Title: LPC 22:2

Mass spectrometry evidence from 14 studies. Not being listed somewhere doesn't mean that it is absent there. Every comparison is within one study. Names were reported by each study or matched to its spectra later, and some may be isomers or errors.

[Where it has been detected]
  blood plasma (Homo sapiens)	2 studies
  blood plasma (Mus musculus)	2 studies
  esophagus (Homo sapiens)	1 study
  prostate (Homo sapiens)	1 study
  MCF-7 cells (Homo sapiens)	1 study
  cerebral cortex (Mus musculus)	1 study
  liver (Mus musculus)	1 study
  kidney (Mus musculus)	1 study
  blood serum (Mus musculus)	1 study
  heart (Mus musculus)	1 study
  lung (Mus musculus)	1 study
  distal colon (Rattus norvegicus)	1 study
  colon (Rattus norvegicus)	1 study
  intestinal neoplasm (Rattus norvegicus)	1 study
  cultured cells (Trypanosoma brucei brucei)	1 study

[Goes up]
  cultured bloodstream-form Trypanosoma brucei brucei strain 427 cells; MMV688776 (0.5 µM, 5 h) vs DMSO: 2.7× (n=3)
  cultured bloodstream-form Trypanosoma brucei brucei strain 427 cells; MMV688796 (0.5 µM, 5 h) vs DMSO: 4.8× (n=3)
  cultured bloodstream-form Trypanosoma brucei brucei strain 427 cells; MMV688797 (0.5 µM, 5 h) vs DMSO: 2.3× (n=4)
  cultured bloodstream-form Trypanosoma brucei brucei strain 427 cells; MMV688958 (0.5 µM, 5 h) vs DMSO: 3.6× (n=4)
  distal colon of rats; tumor vs no tumor, without fish oil: 5.2× (n=3)
  liver of male C57BL/6J mice; aged (112 weeks) vs young (8 weeks): 2.3× (n=5)